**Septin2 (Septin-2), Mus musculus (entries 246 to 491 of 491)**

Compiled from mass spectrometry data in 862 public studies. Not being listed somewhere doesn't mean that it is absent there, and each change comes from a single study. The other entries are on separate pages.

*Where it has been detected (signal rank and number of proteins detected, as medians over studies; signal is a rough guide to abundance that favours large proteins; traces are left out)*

tendon | #980 of 3600 (1 study)
muscle-tendon junction | #960 of 3400 (1 study)
retina | #1100 of 4400 (13 studies, middle half 990 to 1400)
embryo | #1200 of 5400 (2 studies, 840 to 1600)
pancreatic epithelial cells | #1200 of 5400 (1 study)
prostate | #930 of 3100 (2 studies, 840 to 1000)
soleus muscle | #1100 of 4200 (7 studies, 700 to 1300)
oocytes and preimplantation embryos | #870 of 2600 (1 study)
right ventricle | #1200 of 4800 (4 studies, 940 to 3000)
blood myeloid cells | #1300 of 6000 (1 study)
ML-1 cells | #1500 of 7000 (1 study)
left ventricle | #1200 of 4700 (6 studies, 760 to 3100)
KPK cells | #1100 of 3700 (1 study)
Renca cells | #530 of 920 (1 study)
cortex | #880 of 2500 (5 studies, 490 to 3300)
liver | #1200 of 4800 (86 studies, middle half 1000 to 1600)
hepatocytes | #1200 of 4900 (4 studies, 540 to 2100)
cardiomyocytes | #1300 of 5500 (3 studies, 820 to 1500)
cortical projection neurons | #690 of 1400 (1 study)
blood basophils | #1100 of 3700 (1 study)
T cells | #1400 of 6100 (3 studies, 690 to 1900)
heart left ventricle | #990 of 2900 (7 studies, 590 to 1300)
right atrium | #1400 of 5500 (2 studies, 790 to 2000)
naive CD4+ T cells | #1100 of 3500 (4 studies, 700 to 1300)
heart | #1100 of 3500 (30 studies, middle half 880 to 1300)
jejunum | #1400 of 5400 (3 studies, 1300 to 2100)
cornea | #640 of 1100 (1 study)
full-grown oocytes | #890 of 2200 (1 study)
extensor digitorum longus muscle | #1100 of 3400 (2 studies, 990 to 1200)
alveolar type 2 cells | #1200 of 3700 (1 study)
caudate putamen | #740 of 1500 (1 study)
morula | #1100 of 3300 (3 studies, 840 to 1900)
intestine | #1500 of 6000 (4 studies, 780 to 2000)
B cells | #1500 of 6000 (3 studies, 1200 to 1600)
motor cortex | #900 of 2100 (1 study)
skeletal muscle | #1100 of 3300 (13 studies, middle half 1000 to 1400)
oocytes | #1100 of 2800 (6 studies, 550 to 3400)
naive CD8+ T cells | #1400 of 4700 (2 studies, 970 to 1800)
forearm bone | #1600 of 6400 (1 study)
KP-1 cells | #1200 of 3600 (1 study)
medial forebrain bundle | #790 of 1500 (1 study)
left atrium | #1500 of 5300 (2 studies, 850 to 2200)
flexor digitorum brevis muscle | #860 of 1700 (1 study)
lineage-negative bone marrow cells | #1300 of 4000 (1 study)
primary neurons | #2000 of 9200 (1 study)
rectus femoris muscle | #1100 of 2700 (1 study)
metaphase II oocytes | #890 of 1600 (1 study)
late 2-cell embryo | #1600 of 5200 (2 studies, 1300 to 1800)
colon epithelial cells | #1500 of 4700 (5 studies, 210 to 2400)
ileum (Mus musculus with Schistosoma mansoni) | #720 of 1100 (1 study)
lung neutrophils | #1400 of 4000 (2 studies, 1200 to 1600)
nucleus accumbens | #920 of 1700 (4 studies, 800 to 980)
8-cell embryo | #1100 of 2400 (3 studies, 790 to 1900)
intestinal epithelial cells | #2000 of 7300 (1 study)
monocytic MDSCs | #1000 of 1900 (1 study)
femur | #1900 of 6200 (1 study)
2-cell embryo | #1000 of 1800 (2 studies, 790 to 1300)
late 1-cell embryo | #1700 of 5200 (2 studies, 1600 to 1900)
colon enterocytes | #930 of 1500 (1 study)
marginal zone B cells | #1700 of 4900 (1 study)
splenic marginal zone B cells | #1700 of 4900 (1 study)
saliva | #1300 of 2700 (1 study)
heart infarct border zone | #1300 of 2900 (1 study)
MII oocytes | #1800 of 5200 (2 studies, 1700 to 1900)
sperm | #1700 of 4600 (2 studies)
4-cell embryo | #1100 of 2000 (3 studies, 790 to 1800)
Paneth cells (Mus musculus with Salmonella enterica) | #1700 of 4600 (1 study)
1-cell embryo | #1100 of 2000 (2 studies, 840 to 1400)
colon absorptive progenitor cells | #1000 of 1600 (1 study)
pancreatic beta cells | #1300 of 2700 (2 studies, 380 to 2200)
calvaria | #1700 of 4600 (1 study)
intestinal organoids | #1900 of 5300 (2 studies, 1400 to 2300)
colon crypt stem cells | #1000 of 1600 (1 study)
small intestine | #2000 of 6000 (2 studies, 1100 to 2900)
tibialis anterior muscle | #1200 of 2000 (3 studies, 1000 to 1200)
pelvis | #2100 of 6100 (1 study)
primary hepatocytes | #1900 of 4900 (2 studies, 1200 to 2500)
splenic CD4+ T cells | #1100 of 1700 (1 study)
Paneth cells | #1800 of 4600 (1 study)
colon epithelium (Mus musculus with Citrobacter rodentium) | #2100 of 6300 (1 study)
dentate gyrus granule cell layer | #1700 of 3700 (1 study)
gastrocnemius muscle | #1500 of 3100 (6 studies, 1100 to 2200)
triceps brachii muscle | #1200 of 2000 (1 study)
inhibitory forebrain neurons | #1700 of 3800 (1 study)
germinal vesicle oocytes | #1700 of 3800 (2 studies, 710 to 2700)
medial prefrontal cortex | #1400 of 2400 (1 study)
gonadal adipose tissue | #2300 of 6400 (1 study)
hippocampal CA pyramidal cell layer | #1800 of 3800 (1 study)
synovial fluid cells | #1600 of 3100 (1 study)
large intestine | #2600 of 7300 (1 study)
bone marrow neutrophils | #1900 of 4000 (3 studies, 530 to 2300)
midbrain | #2300 of 5100 (1 study)
Th17 cells | #2300 of 4600 (2 studies, 560 to 4100)
cultured hippocampal neurons | #2400 of 4400 (1 study)
kidney tubules | #2900 of 6100 (2 studies, 2600 to 3300)
small intestine epithelium | #3000 of 4900 (1 study)
hippocampal graft (Homo sapiens with Mus musculus) | #4600 of 7600 (1 study)
mammary xenograft tumor (Homo sapiens with Mus musculus) | #5000 of 8100 (1 study)

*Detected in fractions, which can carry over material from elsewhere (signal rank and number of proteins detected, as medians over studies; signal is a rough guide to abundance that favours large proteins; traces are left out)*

lung, nuclear extract | #36 of 7400 (1 study)
kidney, nuclear extract | #69 of 7200 (1 study)
embryonic fibroblasts, chromatin gradient fraction 5 | #28 of 570 (1 study)
embryonic fibroblasts, chromatin gradient fraction 4 | #62 of 1900 (1 study)
C2C12 cells, cytoplasm | #130 of 6900 (1 study)
liver, nuclear extract | #160 of 6500 (1 study)
brain and spinal cord, myelin | #140 of 4400 (1 study)
cortical cultures, culture medium (Mus musculus with Human alphaherpesvirus 1) | #190 of 2600 (1 study)
cortical cultures, culture medium | #200 of 2500 (1 study)
MC38 cells, culture medium | #180 of 1800 (1 study)
4T1 cells, extracellular vesicles | #140 of 1100 (1 study)
frontal cortex, synaptosomes | #240 of 3000 (1 study)
brain, myelin | #170 of 1300 (2 studies, 130 to 220)
striatum, synaptosomes | #430 of 7800 (1 study)
TKE2 cells, extracellular vesicles | #170 of 1200 (1 study)
sciatic nerve, myelin | #160 of 1000 (1 study)
pancreatic cancer cells, culture medium | #280 of 2800 (1 study)
astrocytes, culture medium | #320 of 3400 (1 study)
iKras PDAC cells, OOPS organic phase | #280 of 2600 (1 study)
dermal microvascular endothelial cells, extracellular vesicles | #320 of 3300 (1 study)
bone marrow, cytoplasm | #490 of 7300 (1 study)
brain endothelial cells, culture medium | #260 of 2000 (1 study)
tail tendon, soluble fraction | #300 of 2600 (1 study)
HCA1 hepatocellular carcinoma cells, extracellular vesicles | #140 of 560 (1 study)
embryonic fibroblasts, chromatin gradient fraction 3 | #190 of 990 (1 study)
spinal cord, insoluble fraction | #380 of 3800 (1 study)
embryonic stem cells, nuclear extract | #360 of 3200 (2 studies, 220 to 510)
small intestinal epithelial cells, cytosol | #560 of 4900 (1 study)
mesothelial cells, membranes | #620 of 6000 (1 study)
E0771 LM2 cells, plasma membrane | #470 of 3300 (1 study)
gonadal white adipocytes, culture medium | #680 of 6900 (1 study)
bone marrow-derived macrophages, extracellular vesicles | #240 of 830 (1 study)
small intestinal epithelial cells, membranes | #660 of 6400 (1 study)
fibroblasts, culture medium | #370 of 1900 (2 studies, 300 to 440)
hippocampus, synaptosomes | #590 of 4800 (3 studies, 480 to 1100)
MH-S cells, extracellular vesicles | #560 of 4300 (1 study)
embryonic fibroblasts, chromatin gradient fraction 2 | #380 of 1900 (1 study)
cancer-associated fibroblasts, culture medium | #510 of 3400 (1 study)
hepatic stellate cells, cytosol | #490 of 3100 (1 study)
cerebral cortex, synaptic fraction | #360 of 1700 (1 study)
brown adipocytes, mitochondria | #510 of 3200 (1 study)
embryonic stem cells, nucleus | #580 of 4200 (3 studies, 540 to 690)
embryonic fibroblasts, culture medium | #430 of 2300 (2 studies, 160 to 700)
lung, insoluble fraction | #410 of 2000 (1 study)
bone marrow, membranes | #870 of 8500 (1 study)
inferior colliculus, synaptosome-enriched P2 fraction | #650 of 4700 (1 study)
brain, synaptic vesicles | #550 of 3100 (1 study)
tail tendon, high salt/SDS extract | #340 of 1100 (1 study)
embryonic fibroblasts, membranes | #620 of 3700 (1 study)
lung, soluble fraction | #460 of 1900 (1 study)
GT1-7 cells, light organelle pellet | #640 of 3500 (1 study)
brain, membranes | #700 of 3900 (3 studies, 660 to 810)
RAW264.7 cells, phagosomes | #580 of 2800 (1 study)
stem cells, chromatin | #730 of 4300 (1 study)
cerebellum, synaptic membranes | #620 of 3000 (1 study)
brown adipose tissue, mitochondria | #740 of 4300 (1 study)
heart left ventricle, soluble fraction | #840 of 5500 (1 study)
SCLC cells, extracellular vesicles | #540 of 2300 (1 study)
embryonic stem cells, cytosol | #650 of 3300 (1 study)
liver, post-nuclear supernatant | #710 of 3800 (1 study)
cerebral cortex, synaptosomes | #930 of 6400 (2 studies, 640 to 1200)
GT1-7 cells, mitochondria | #720 of 3400 (1 study)
pancreas, soluble fraction | #780 of 4000 (1 study)
hepatic stellate cells, membranes | #770 of 3900 (1 study)
lung, extracellular vesicles | #740 of 3600 (1 study)
heart, mitochondria | #560 of 2000 (1 study)
retina photoreceptor segments, photoreceptor segments | #710 of 3000 (1 study)
gastrocnemius muscle, soluble fraction | #850 of 4300 (1 study)
synaptosomes | #710 of 3000 (1 study)
liver, extracellular matrix | #700 of 2800 (1 study)
iKras PDAC cells, RNA-bound proteins (OOPS interface) | #620 of 2200 (1 study)
hippocampus, FACS-sorted mossy fiber synaptosomes | #670 of 2400 (1 study)
C2C12 cells, nucleus | #1000 of 5800 (1 study)
retina outer nuclear layer, outer nuclear layer | #800 of 3200 (1 study)
brain endothelial cells, extracellular vesicles | #1000 of 4900 (1 study)
mesothelial cells, cytosol | #930 of 4200 (1 study)
brain, synaptoneurosomes | #950 of 4300 (1 study)
T-cell blasts, T-cell immunological synaptosomes | #860 of 3300 (1 study)
epiblast stem cells, chromatin | #960 of 4000 (1 study)
heart, membranes | #1100 of 4900 (1 study)
J774 macrophages, light membranes | #850 of 3100 (1 study)
brain, extracellular vesicles | #960 of 3700 (1 study)
T-cell blasts, exosomes | #920 of 3100 (1 study)
cerebral cortex, synaptoneurosomes | #1200 of 5500 (2 studies, 620 to 1900)
pluripotent stem cells, chromatin | #1300 of 5600 (1 study)
cortical neuron neurites, neurites | #1300 of 4500 (1 study)
embryonic stem cells, chromatin | #2100 of 7900 (1 study)
hippocampus, cytosol | #2200 of 7800 (1 study)
cerebral cortex, cytosol | #2400 of 8200 (1 study)

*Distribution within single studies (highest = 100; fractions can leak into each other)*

lung 100, subcutaneous white adipose tissue 65, spleen 64, stomach 61, down to liver 25
sciatic nerve 100, dorsal root ganglion 23, dorsal spinal cord 20, paw skin 10
fractions of 4T1 cells: 2800 g pellet 100, large extracellular vesicles 85, blebbisomes 51, small extracellular vesicles 41, down to motile vesicles 18

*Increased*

obese vs lean mice, ultracentrifugation-isolated AdEVs [adipocyte-derived extracellular vesicles from epididymal white adipose tissue of male C57BL/6J mice, isolated by ultracentrifugation]: 1.6-fold (n=4)
LPS + IL-4 stimulation vs naive [primary B cells from mouse lymph nodes, activated in culture]: 1.7-fold (n=3)
activated vs naive [primary B cells from mouse lymph nodes]: 2.1-fold (n=3)
anti-IgM (40 h) vs naive [B cells purified from lymph nodes of adult C57BL/6 mice]: 2.5-fold (n=3)
anti-IgM + anti-CD40 (40 h) vs naive [B cells purified from lymph nodes of adult C57BL/6 mice]: 2.5-fold (n=3)
anti-IgM + anti-CD40 + IL-4 (40 h) vs naive [B cells purified from lymph nodes of adult C57BL/6 mice]: 2.5-fold (n=3)
anti-IgM + IL-4 (40 h) vs naive [B cells purified from lymph nodes of adult C57BL/6 mice]: 2.2-fold (n=3)
DSS colitis day 80 vs healthy [decellularized extracellular matrix of colon from mice]: 1.5-fold (n=5)
heterozygous Chchd10 mutant knock-in vs wild type [heart tissue of mice]: 1.4-fold (n=4)
desmin knock-out vs wild type [left ventricular cardiac tissue of six-month-old mice]: 1.8-fold (n=5)
unilateral ureteral obstruction vs sham operation [kidney of adult mice]: 4.5-fold (n=5)
AML1-ETO-driven vs MLL-AF9-driven leukemia [leukemia stem cell-enriched GFP+Kit+ bone marrow cells from mice transplanted with LSK cells transduced with an oncogene]: 2.1-fold (n=4)
NRF1 knockout vs control [liver of adult C57BL/6 mice]: 4.1-fold (n=12)
24 h activation with anti-CD3/CD28 vs resting, young mice [naive CD4+ T cells purified from spleens of mice]: 1.9-fold (n=3)
postnatal day 10 vs day 5 [oocytes isolated from mouse ovaries]: 1.6-fold (n=6)
postnatal day 15 vs day 10 [oocytes isolated from mouse ovaries]: 4.1-fold (n=6)
AdipoR1 knockout vs wild type [neural retina of mice]: 1.6-fold (n=6)
rd10 retinal degeneration vs wild type [retinas of young adult C57BL/6J mice raised in the dark until P28 then in cyclic light]: 1.9-fold (n=6)
Pkp2 conditional knockout vs control [right ventricle of mice]: 1.6-fold (n=5)
skin incision vs sham [skin of mice]: 2.1-fold (n=3)

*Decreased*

low-quality vs standard-quality feeder layer, medium at 6 h [conditioned medium of lethally irradiated mouse 3T3-J2 fibroblast feeder cells]: 1.9-fold (n=3)
Dmxl1 and Dmxl2 double knockout vs control sgRNA [conditioned Opti-MEM medium (secretome) of doxycycline-induced Cas9 mouse embryonic fibroblasts]: 1.6-fold (n=5)
Sindbis-eGFP vector (72 h) vs PBS injection [organotypic hippocampal slice cultures from C57BL/6 mouse pups]: 1.7-fold (n=6)
day 4 neutrophils vs day 0 progenitors, control cells [neutrophils differentiated from mouse Hoxb8 cells for 4 days vs mouse Hoxb8 cell-derived progenitors, before differentiation]: 2.1-fold (n=3)
wild-type Citrobacter rodentium infection vs uninfected [intestinal epithelial cells isolated from the colon of mice]: 1.6-fold (n=2)
differentiated enterocyte-like state (Wnt inhibition with IWP-2) vs crypt-like state (Wnt stimulation with CHIR99021) [mini-gut organoids grown from mouse Lgr5+ intestinal stem cells in Matrigel]: 1.8-fold (n=3)
differentiated (Wnt inhibition, IWP-2) vs crypt-like (Wnt stimulation, CHIR99021) [mini-gut organoids grown in Matrigel from mouse Lgr5+ intestinal stem cells]: 1.9-fold (n=3)
4 weeks vs 1 week of age [kidney of C57BL/6J mice]: 1.6-fold (n=10)
hepatocyte-specific Atg7 knockout vs control [cytoplasmic fraction of livers from 3-month-old C57BL/6 mice]: 1.8-fold
hepatocyte Atg7 knockout with p62 S351A vs control [cytoplasmic fraction of livers from 3-month-old C57BL/6 mice]: 1.5-fold
monocytic MDSC vs TAM [purified monocytic myeloid-derived suppressor cells differentiated ex vivo from bone marrow of C57BL/6 mice vs ex vivo differentiated bone marrow-derived myeloid cells of C57BL/6 mice cultured in B16F0-MCSF conditioned medium]: 3.9-fold (n=3)
E15.5 vs E14 [neocortex lysate of CD-1 mice]: 1.6-fold (n=3)
DMXAA (4 h) vs DMSO [serum-free conditioned medium of mouse RAW264.7 macrophage cells]: 2.2-fold (n=3)

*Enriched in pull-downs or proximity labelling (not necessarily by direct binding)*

anti-MYT1L pull-down vs IgG control, in wild-type mice [immunoprecipitates from brain hemispheres of newborn (P0) mice]: 1400-fold (n=3)
anti-MYT1L pull-down vs IgG control, in heterozygous Myt1l mutant mice [immunoprecipitates from brain hemispheres of newborn (P0) mice]: 2300-fold (n=3)
anti-MYT1L pull-down vs IgG control, in homozygous Myt1l mutant mice [immunoprecipitates from brain hemispheres of newborn (P0) mice]: 2000-fold (n=3)
anti-GR pull-down vs IgG pull-down, in wild-type cells [anti-GR ChIP pull-downs from mouse embryonic fibroblasts]: 3.2-fold (n=3)
TurboID pull-down vs general negative control [TurboID streptavidin pull-downs from mouse embryonic fibroblast cells]: 2.1-fold (n=5)
wild-type Morc3-3xFLAG rescue pull-down vs untagged control pull-down [anti-FLAG pull-downs from crosslinked chromatin of mouse embryonic stem cells]: quantified only in Morc3 wt rescue (n=3)
EGFP-Fis1 pull-down vs EGFP-OMP25 pull-down [anti-GFP pull-downs from mouse fibroblasts expressing EGFP-tagged bait]: quantified only in Fis1 bait (n=3)
APEX2-CCNF biotinylation with biotin-phenol vs without biotin-phenol [streptavidin pull-downs from mouse N2a cells stably expressing myc-APEX2-CCNF]: 2.8-fold (n=3)

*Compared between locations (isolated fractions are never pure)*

MoVes vs small EVs [extracellular vesicles from mouse 4T1 breast cancer cells]: 2-fold lower (n=3)
MoVes vs large EVs [extracellular vesicles from mouse 4T1 breast cancer cells]: 5.3-fold lower (n=3)
brain capillary fraction vs whole brain lysate [Mus musculus]: 1.5-fold higher (n=4)
isolated brain endothelial cells vs full brain tissue [Mus musculus]: 2.6-fold higher (n=4)
heart vs skeletal muscle [Mus musculus]: 1.6-fold higher (n=4)
kidney vs liver, ZT4 [Mus musculus nuclear extract]: 1.7-fold higher (n=3)
liver vs brain [Mus musculus]: 1.5-fold lower (n=2)
lung vs liver [Mus musculus membranes]: 5.8-fold higher (n=3)
lung vs liver, ZT7 [Mus musculus nuclear extract]: 2.2-fold higher (n=3)
lung vs liver, ZT10 [Mus musculus nuclear extract]: 3.1-fold higher (n=3)
sorted mast cells vs total peritoneal exudate cells [Mus musculus]: 2.9-fold higher (n=6)
epithelial cell-enriched fraction vs whole jejunum tissue [Mus musculus]: 3.6-fold lower (n=9)
exosomes vs parental cell lysate [Mus musculus T-cell blasts]: 1.7-fold higher (n=3)

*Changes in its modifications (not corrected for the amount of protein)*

S218 phosphorylation (P42208): hepatocyte-specific Lkb1 knockout vs wild type, refed state [liver of adult male mice refed for 4 h after an 18 h fast]: 10-fold higher (n=3)
S354 phosphorylation (P42208): dexamethasone vs untreated, both unstimulated [mouse 3T3-L1 adipocytes differentiated in culture]: 2-fold lower (n=4)